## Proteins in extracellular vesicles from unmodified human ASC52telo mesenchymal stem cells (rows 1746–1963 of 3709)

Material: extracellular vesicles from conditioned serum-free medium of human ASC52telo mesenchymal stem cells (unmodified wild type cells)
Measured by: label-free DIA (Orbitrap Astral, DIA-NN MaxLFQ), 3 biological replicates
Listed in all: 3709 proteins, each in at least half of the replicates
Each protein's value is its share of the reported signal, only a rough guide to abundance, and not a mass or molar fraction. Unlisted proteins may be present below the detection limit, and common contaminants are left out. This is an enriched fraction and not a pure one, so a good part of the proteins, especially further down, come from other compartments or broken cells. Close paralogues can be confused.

1746. PITPNA Phosphatidylinositol transfer protein alpha isoform	27 ppm, usual location: cytoplasm and nucleus
1747. SNRNP200 U5 small nuclear ribonucleoprotein 200 kDa helicase	27 ppm, usual location: nucleus
1748. TCIRG1 V-type proton ATPase 116 kDa subunit a 3	27 ppm, usual location: membrane
1749. ARL8A ADP-ribosylation factor-like protein 8A	27 ppm, usual location: late endosome membrane and lysosome
1750. GJA1 Gap junction alpha-1 protein	27 ppm, usual location: cell membrane and cell junction
1751. PURB Transcriptional regulator protein Pur-beta	27 ppm, usual location: nucleus
1752. NAGA Alpha-N-acetylgalactosaminidase	27 ppm, usual location: lysosome
1753. OXSR1 Serine/threonine-protein kinase OSR1	27 ppm, usual location: cytoplasm
1754. ADSL Adenylosuccinate lyase	27 ppm
1755. MITD1 MIT domain-containing protein 1	27 ppm, usual location: late endosome membrane and midbody
1756. LUC7L2 Putative RNA-binding protein Luc7-like 2	27 ppm, usual location: nucleus and nucleoplasm
1757. SLC43A3 Equilibrative nucleobase transporter 1	27 ppm, usual location: basolateral cell membrane
1758. UBE2V2 Ubiquitin-conjugating enzyme E2 variant 2	26 ppm
1759. GALNT1/GALNT13 Polypeptide N-acetylgalactosaminyltransferase 1	26 ppm, usual location: Golgi and secreted
1760. SERPINB1 Leukocyte elastase inhibitor	26 ppm, usual location: secreted and cytoplasm
1761. PLCD1 1-phosphatidylinositol 4,5-bisphosphate phosphodiesterase delta-1	26 ppm
1762. C11orf68 UPF0696 protein C11orf68	26 ppm
1763. ATP2A2 Sarcoplasmic/endoplasmic reticulum calcium ATPase 2	26 ppm, usual location: endoplasmic reticulum and sarcoplasmic reticulum membrane
1764. RARRES1 Retinoic acid receptor responder protein 1	26 ppm, usual location: membrane and secreted
1765. CARM1 Histone-arginine methyltransferase CARM1	26 ppm, usual location: nucleus and cytoplasm
1766. MOV10 Helicase MOV-10	26 ppm, usual location: cytoplasm and p-body
1767. GMDS GDP-mannose 4,6 dehydratase	26 ppm
1768. ACADVL Very long-chain specific acyl-CoA dehydrogenase, mitochondrial	26 ppm, usual location: mitochondrion
1769. PLAA Phospholipase A-2-activating protein	26 ppm, usual location: nucleus and cytoplasm
1770. RBM12 RNA-binding protein 12	26 ppm, usual location: nucleus
1771. ILK Scaffold protein ILK	26 ppm, usual location: cell junction and focal adhesion
1772. NENF Neudesin	26 ppm, usual location: secreted and extracellular space
1773. IGSF8 Immunoglobulin superfamily member 8	26 ppm, usual location: cell membrane
1774. TGFBR3 Transforming growth factor beta receptor type 3	26 ppm, usual location: cell membrane and secreted
1775. GCN1 Stalled ribosome sensor GCN1	26 ppm, usual location: cytoplasm
1776. OXCT1 Succinyl-CoA:3-ketoacid coenzyme A transferase 1, mitochondrial	26 ppm, usual location: mitochondrion
1777. PRRC1 Protein PRRC1	26 ppm, usual location: Golgi and cytoplasm
1778. FAM20A Pseudokinase FAM20A	26 ppm, usual location: secreted and Golgi
1779. GOPC Golgi-associated PDZ and coiled-coil motif-containing protein	25 ppm, usual location: cytoplasm and Golgi
1780. ZNF823 Zinc finger protein 823	25 ppm, usual location: nucleus
1781. PCYOX1 Prenylcysteine oxidase 1	25 ppm, usual location: lysosome
1782. PHGDH D-3-phosphoglycerate dehydrogenase	25 ppm
1783. JAG1 Protein jagged-1	25 ppm, usual location: membrane and cell membrane
1784. SORBS3 Vinexin	25 ppm, usual location: cell junction and cytoplasm
1785. SRSF12/SRSF10 Serine/arginine-rich splicing factor 12	25 ppm, usual location: nucleus
1786. GLA Alpha-galactosidase A	25 ppm, usual location: lysosome
1787. CACNA2D1 Voltage-dependent calcium channel subunit alpha-2/delta-1	25 ppm, usual location: membrane and cell membrane
1788. H6PD GDH/6PGL endoplasmic bifunctional protein	25 ppm, usual location: endoplasmic reticulum
1789. CTSO Cathepsin O	25 ppm, usual location: lysosome
1790. LSM8 U6 snRNA-associated Sm-like protein LSm8	25 ppm, usual location: nucleus
1791. TFAM Transcription factor A, mitochondrial	25 ppm, usual location: mitochondrion
1792. LSM4 U6 snRNA-associated Sm-like protein LSm4	25 ppm, usual location: nucleus
1793. PLD3 5'-3' exonuclease PLD3	25 ppm, usual location: endoplasmic reticulum and lysosome
1794. HNRNPM Heterogeneous nuclear ribonucleoprotein M	25 ppm, usual location: nucleus and nucleolus
1795. IGSF10 Immunoglobulin superfamily member 10	25 ppm, usual location: secreted
1796. BIN1 Myc box-dependent-interacting protein 1	25 ppm, usual location: nucleus and cytoplasm
1797. NUF2 Kinetochore protein Nuf2	25 ppm, usual location: nucleus and chromosome
1798. AP3D1 AP-3 complex subunit delta-1	25 ppm, usual location: cytoplasm and Golgi
1799. WDR12 Ribosome biogenesis protein WDR12	25 ppm, usual location: nucleus and nucleolus
1800. PSMD9 26S proteasome non-ATPase regulatory subunit 9	25 ppm
1801. GPKOW G-patch domain and KOW motifs-containing protein	25 ppm, usual location: nucleus
1802. ANP32E Acidic leucine-rich nuclear phosphoprotein 32 family member E	25 ppm, usual location: cytoplasm and nucleus
1803. AK1 Adenylate kinase isoenzyme 1	25 ppm, usual location: cytoplasm
1804. CCDC9 Coiled-coil domain-containing protein 9	25 ppm
1805. GNAS Guanine nucleotide-binding protein G(s) subunit alpha isoforms XLas	25 ppm, usual location: cell membrane and apical cell membrane
1806. CSTF2T Cleavage stimulation factor subunit 2 tau variant	25 ppm, usual location: nucleus
1807. LNPEP Leucyl-cystinyl aminopeptidase	25 ppm, usual location: cell membrane and secreted
1808. CTNND1 Catenin delta-1	24 ppm, usual location: cell junction and adherens junction
1809. ECHDC1 Ethylmalonyl-CoA decarboxylase	24 ppm, usual location: cytoplasm and cytosol
1810. CHSY3/CHSY1 Chondroitin sulfate synthase 3	24 ppm, usual location: Golgi
1811. TMOD3 Tropomodulin-3	24 ppm, usual location: cytoplasm and cytoskeleton
1812. WDR11 WD repeat-containing protein 11	24 ppm, usual location: cytoplasm and cytoskeleton
1813. KCTD12/KCTD16 BTB/POZ domain-containing protein KCTD12	24 ppm, usual location: presynaptic cell membrane and postsynaptic cell membrane
1814. PLPBP Pyridoxal phosphate homeostasis protein	24 ppm
1815. GOLGB1 Golgin subfamily B member 1	24 ppm, usual location: Golgi
1816. GMPS GMP synthase [glutamine-hydrolyzing]	24 ppm, usual location: cytoplasm and cytosol
1817. ATG16L1 Autophagy-related protein 16-1	24 ppm, usual location: cytoplasm and preautophagosomal structure membrane
1818. CRK Adapter molecule crk	24 ppm, usual location: cytoplasm and cell membrane
1819. ACAT1 Acetyl-CoA acetyltransferase, mitochondrial	24 ppm, usual location: mitochondrion
1820. VAMP5 Vesicle-associated membrane protein 5	24 ppm, usual location: cell membrane and endomembrane system
1821. DNM1L Dynamin-1-like protein	24 ppm, usual location: cytoplasm and cytosol
1822. IDE Insulin-degrading enzyme	24 ppm, usual location: cytoplasm and cytosol
1823. ARMT1 Damage-control phosphatase ARMT1	24 ppm
1824. AKT1 RAC-alpha serine/threonine-protein kinase	24 ppm, usual location: cytoplasm and nucleus
1825. THSD4 Thrombospondin type-1 domain-containing protein 4	24 ppm, usual location: secreted and extracellular space
1826. TIPRL TIP41-like protein	24 ppm, usual location: cytoplasm
1827. PPT1 Palmitoyl-protein thioesterase 1	24 ppm, usual location: lysosome and secreted
1828. A4GALT Lactosylceramide 4-alpha-galactosyltransferase	24 ppm, usual location: Golgi
1829. SEC22B Vesicle-trafficking protein SEC22b	24 ppm, usual location: endoplasmic reticulum and Golgi
1830. GFRA1 GDNF family receptor alpha-1	24 ppm, usual location: cell membrane and Golgi
1831. LARS1 Leucine--tRNA ligase, cytoplasmic	24 ppm, usual location: cytoplasm
1832. LSM2 U6 snRNA-associated Sm-like protein LSm2	24 ppm, usual location: nucleus
1833. ENDOD1 Endonuclease domain-containing 1 protein	24 ppm, usual location: secreted
1834. ASAP2 Arf-GAP with SH3 domain, ANK repeat and PH domain-containing protein 2	24 ppm, usual location: cytoplasm and Golgi
1835. KCNH2/KCNH7/KCNH6 Voltage-gated inwardly rectifying potassium channel KCNH2	24 ppm, usual location: cell membrane
1836. AGO1 Protein argonaute-1	24 ppm, usual location: cytoplasm and p-body
1837. FAS Tumor necrosis factor receptor superfamily member 6	24 ppm, usual location: cell membrane and membrane raft
1838. RCC2 Protein RCC2	23 ppm, usual location: nucleus and nucleolus
1839. RAB32 Ras-related protein Rab-32	23 ppm, usual location: mitochondrion and cytoplasmic vesicle
1840. PMPCB Mitochondrial-processing peptidase subunit beta	23 ppm, usual location: mitochondrion
1841. UFC1 Ubiquitin-fold modifier-conjugating enzyme 1	23 ppm
1842. GFUS GDP-L-fucose synthase	23 ppm
1843. SUPT5H Transcription elongation factor SPT5	23 ppm, usual location: nucleus
1844. MCM5 DNA replication licensing factor MCM5	23 ppm, usual location: nucleus and chromosome
1845. APRT Adenine phosphoribosyltransferase	23 ppm, usual location: cytoplasm
1846. EIF5B Eukaryotic translation initiation factor 5B	23 ppm, usual location: cytoplasm
1847. C1QTNF1 Complement C1q tumor necrosis factor-related protein 1	23 ppm, usual location: secreted
1848. OPTN Optineurin	23 ppm, usual location: cytoplasm and perinuclear region
1849. ACO2 Aconitate hydratase, mitochondrial	23 ppm, usual location: mitochondrion
1850. HAL Histidine ammonia-lyase	23 ppm
1851. PAK2 Serine/threonine-protein kinase PAK 2	23 ppm, usual location: cytoplasm and nucleus
1852. GEMIN5 Gem-associated protein 5	23 ppm, usual location: nucleus and nucleoplasm
1853. STARD3NL STARD3 N-terminal-like protein	23 ppm, usual location: late endosome membrane
1854. RPL32 Large ribosomal subunit protein eL32	23 ppm, usual location: cytoplasm
1855. DPP9 Dipeptidyl peptidase 9	23 ppm, usual location: cytoplasm and cytosol
1856. ECI1 Enoyl-CoA delta isomerase 1, mitochondrial	23 ppm, usual location: mitochondrion
1857. ME1 NADP-dependent malic enzyme	23 ppm, usual location: cytoplasm
1858. ARHGAP17 Rho GTPase-activating protein 17	23 ppm, usual location: membrane and cytoplasm
1859. CD82 CD82 antigen	23 ppm, usual location: cell membrane and cytoplasmic vesicle
1860. YBX3 Y-box-binding protein 3	23 ppm, usual location: cytoplasm and nucleus
1861. CSTF3 Cleavage stimulation factor subunit 3	23 ppm, usual location: nucleus
1862. RAB13 Ras-related protein Rab-13	23 ppm, usual location: cell membrane and cytoplasmic vesicle membrane
1863. ITGB8 Integrin beta-8	23 ppm, usual location: cell membrane
1864. SMPD1 Sphingomyelin phosphodiesterase	23 ppm, usual location: lysosome and lipid droplet
1865. SERINC3 Serine incorporator 3	23 ppm, usual location: cell membrane and Golgi
1866. APIP Methylthioribulose-1-phosphate dehydratase	23 ppm, usual location: cytoplasm
1867. GALK1 Galactokinase	23 ppm
1868. CSTF1 Cleavage stimulation factor subunit 1	23 ppm, usual location: nucleus
1869. RALA Ras-related protein Ral-A	23 ppm, usual location: cell membrane and cleavage furrow
1870. NSF Vesicle-fusing ATPase	23 ppm, usual location: cytoplasm
1871. XPNPEP1 Xaa-Pro aminopeptidase 1	23 ppm, usual location: cytoplasm and cytosol
1872. NT5C2 Cytosolic purine 5'-nucleotidase	23 ppm, usual location: cytoplasm and cytosol
1873. GRHPR Glyoxylate reductase/hydroxypyruvate reductase	23 ppm
1874. RPL36 Large ribosomal subunit protein eL36	23 ppm, usual location: cytoplasm and cytosol
1875. ADAMTS5 A disintegrin and metalloproteinase with thrombospondin motifs 5	23 ppm, usual location: secreted and extracellular space
1876. DEK Protein DEK	23 ppm, usual location: nucleus
1877. FAHD1 Oxaloacetate tautomerase FAHD1, mitochondrial	23 ppm, usual location: mitochondrion and cytoplasm
1878. ARHGEF1 Rho guanine nucleotide exchange factor 1	23 ppm, usual location: cytoplasm and membrane
1879. GAS1 Growth arrest-specific protein 1	23 ppm, usual location: cell membrane
1880. PPP1R14B Protein phosphatase 1 regulatory subunit 14B	23 ppm, usual location: cytoplasm
1881. DDX4/DDX3Y/DDX3X Probable ATP-dependent RNA helicase DDX4	23 ppm, usual location: cytoplasm and perinuclear region
1882. YLPM1 YLP motif-containing protein 1	23 ppm, usual location: nucleus
1883. YARS1 Tyrosine--tRNA ligase, cytoplasmic	22 ppm, usual location: cytoplasm and nucleus
1884. FGF2 Fibroblast growth factor 2	22 ppm, usual location: secreted and nucleus
1885. MAP3K20 Mitogen-activated protein kinase kinase kinase 20	22 ppm, usual location: cytoplasm and nucleus
1886. POFUT1 GDP-fucose protein O-fucosyltransferase 1	22 ppm, usual location: endoplasmic reticulum
1887. COPS8 COP9 signalosome complex subunit 8	22 ppm, usual location: cytoplasm and nucleus
1888. CXCL2/CXCL3 C-X-C motif chemokine 2	22 ppm, usual location: secreted
1889. DOCK7 Dedicator of cytokinesis protein 7	22 ppm, usual location: cell projection and axon
1890. PSPH Phosphoserine phosphatase	22 ppm, usual location: cytoplasm and cytosol
1891. AHCYL1 S-adenosylhomocysteine hydrolase-like protein 1	22 ppm, usual location: endoplasmic reticulum and cytoplasm
1892. BCAP31 B-cell receptor-associated protein 31	22 ppm, usual location: endoplasmic reticulum
1893. EPS15L1 Epidermal growth factor receptor substrate 15-like 1	22 ppm, usual location: cell membrane and nucleus
1894. RIC8A/RIC8B Chaperone Ric-8A	22 ppm, usual location: cytoplasm and cell cortex
1895. UBE2O (E3-independent) E2 ubiquitin-conjugating enzyme	22 ppm, usual location: cytoplasm and nucleus
1896. TAX1BP3 Tax1-binding protein 3	22 ppm, usual location: cytoplasm and nucleus
1897. ESYT1 Extended synaptotagmin-1	22 ppm, usual location: endoplasmic reticulum and cell membrane
1898. ADAMTS2/ADAMTS3 A disintegrin and metalloproteinase with thrombospondin motifs 2	22 ppm, usual location: secreted and extracellular space
1899. CBX5 Chromobox protein homolog 5	22 ppm, usual location: nucleus and chromosome
1900. SH2D4A SH2 domain-containing protein 4A	22 ppm, usual location: cytoplasm
1901. EPHA8/EPHB4/EPHA5 Ephrin type-A receptor 8	22 ppm, usual location: cell membrane and cell projection
1902. RAB18 Ras-related protein Rab-18	22 ppm, usual location: endoplasmic reticulum and Golgi
1903. STUB1 E3 ubiquitin-protein ligase CHIP	22 ppm, usual location: cytoplasm and nucleus
1904. ALAD Delta-aminolevulinic acid dehydratase	22 ppm, usual location: cytoplasm and cytosol
1905. BRCC3 Lys-63-specific deubiquitinase BRCC36	22 ppm, usual location: nucleus and cytoplasm
1906. PSMG1 Proteasome assembly chaperone 1	22 ppm, usual location: cytoplasm and endoplasmic reticulum
1907. OGFOD1 Prolyl 3-hydroxylase OGFOD1	22 ppm, usual location: cytoplasm and nucleus
1908. PAPSS1 Bifunctional 3'-phosphoadenosine 5'-phosphosulfate synthase 1	22 ppm
1909. CHPF Chondroitin sulfate synthase 2	22 ppm, usual location: Golgi and cytoplasm
1910. MATR3 Matrin-3	22 ppm, usual location: nucleus
1911. LMOD1 Leiomodin-1	22 ppm, usual location: cytoplasm and myofibril
1912. GNAQ Guanine nucleotide-binding protein G(q) subunit alpha	22 ppm, usual location: cell membrane and Golgi
1913. ELOC Elongin-C	22 ppm, usual location: nucleus
1914. CSNK1A1 Casein kinase I isoform alpha	22 ppm, usual location: cytoplasm and cytoskeleton
1915. CUL5 Cullin-5	22 ppm, usual location: nucleus
1916. VPS35L VPS35 endosomal protein-sorting factor-like	22 ppm, usual location: membrane and endosome
1917. DRAP1 Dr1-associated corepressor	22 ppm, usual location: nucleus
1918. KPNA6 Importin subunit alpha-7	22 ppm
1919. SCAMP3 Secretory carrier-associated membrane protein 3	22 ppm, usual location: membrane
1920. ERBIN Erbin	22 ppm, usual location: cell junction and hemidesmosome
1921. MTAP S-methyl-5'-thioadenosine phosphorylase	22 ppm, usual location: cytoplasm and nucleus
1922. CHMP4A Charged multivesicular body protein 4a	22 ppm, usual location: cytoplasmic vesicle membrane and late endosome membrane
1923. PCID2 PCI domain-containing protein 2	22 ppm, usual location: cytoplasm and nucleus
1924. GYS1 Glycogen [starch] synthase, muscle	22 ppm
1925. SLC16A7 Monocarboxylate transporter 2	22 ppm, usual location: cell membrane and basolateral cell membrane
1926. TATDN1 Deoxyribonuclease TATDN1	22 ppm, usual location: nucleus
1927. RAD23A UV excision repair protein RAD23 homolog A	22 ppm, usual location: nucleus
1928. OGA Protein O-GlcNAcase	21 ppm, usual location: nucleus and cytoplasm
1929. TMED10 Transmembrane emp24 domain-containing protein 10	21 ppm, usual location: endoplasmic reticulum and Golgi
1930. RANBP3 Ran-binding protein 3	21 ppm, usual location: cytoplasm and nucleus
1931. SRSF4 Serine/arginine-rich splicing factor 4	21 ppm, usual location: nucleus
1932. TMED7 Transmembrane emp24 domain-containing protein 7	21 ppm, usual location: endoplasmic reticulum and Golgi
1933. CWF19L1 CWF19-like protein 1	21 ppm
1934. ARSK Arylsulfatase K	21 ppm, usual location: secreted and lysosome
1935. PGRMC1 Membrane-associated progesterone receptor component 1	21 ppm, usual location: microsome membrane and smooth endoplasmic reticulum membrane
1936. GAA Lysosomal alpha-glucosidase	21 ppm, usual location: lysosome
1937. MRTO4 mRNA turnover protein 4 homolog	21 ppm, usual location: nucleus and nucleolus
1938. HDGFL2 Hepatoma-derived growth factor-related protein 2	21 ppm, usual location: nucleus and cytoplasm
1939. EEF1E1 Eukaryotic translation elongation factor 1 epsilon-1	21 ppm, usual location: cytoplasm and cytosol
1940. TES Testin	21 ppm, usual location: cytoplasm and cell junction
1941. LBR Delta(14)-sterol reductase LBR	21 ppm, usual location: nucleus and endoplasmic reticulum
1942. CUL4B/CUL4A Cullin-4B	21 ppm, usual location: cytoplasm and nucleus
1943. WDR59 GATOR2 complex protein WDR59	21 ppm, usual location: lysosome
1944. RGMB Repulsive guidance molecule B	21 ppm, usual location: cell membrane and membrane raft
1945. SRC/YES1 Proto-oncogene tyrosine-protein kinase Src	21 ppm, usual location: cell membrane and mitochondrion
1946. WASHC4 WASH complex subunit 4	21 ppm, usual location: early endosome
1947. CD70 CD70 antigen	21 ppm, usual location: cell membrane
1948. RABAC1 Prenylated Rab acceptor protein 1	21 ppm, usual location: cell membrane and cytoplasm
1949. OSBP Oxysterol-binding protein 1	21 ppm, usual location: cytoplasm and cytosol
1950. ACP2 Lysosomal acid phosphatase	21 ppm, usual location: lysosome
1951. AMPD2 AMP deaminase 2	21 ppm
1952. USP10 Ubiquitin carboxyl-terminal hydrolase 10	21 ppm, usual location: cytoplasm and nucleus
1953. ACO1 Cytoplasmic aconitate hydratase	21 ppm, usual location: cytoplasm and cytosol
1954. QSOX2 Sulfhydryl oxidase 2	21 ppm, usual location: membrane and secreted
1955. UXS1 UDP-glucuronic acid decarboxylase 1	21 ppm, usual location: Golgi
1956. PDXK Pyridoxal kinase	21 ppm, usual location: cytoplasm and cytosol
1957. PITHD1 PITH domain-containing protein 1	21 ppm, usual location: cytoplasm
1958. MAN1B1 Endoplasmic reticulum mannosyl-oligosaccharide 1,2-alpha-mannosidase	21 ppm, usual location: endoplasmic reticulum
1959. APPL1 DCC-interacting protein 13-alpha	21 ppm, usual location: early endosome membrane and nucleus
1960. CLMP CXADR-like membrane protein	21 ppm, usual location: cell junction and tight junction
1961. ROR1 Inactive tyrosine-protein kinase transmembrane receptor ROR1	21 ppm, usual location: membrane and cell projection
1962. HIBADH 3-hydroxyisobutyrate dehydrogenase, mitochondrial	21 ppm, usual location: mitochondrion
1963. STXBP1 Syntaxin-binding protein 1	21 ppm, usual location: cytoplasm and cytosol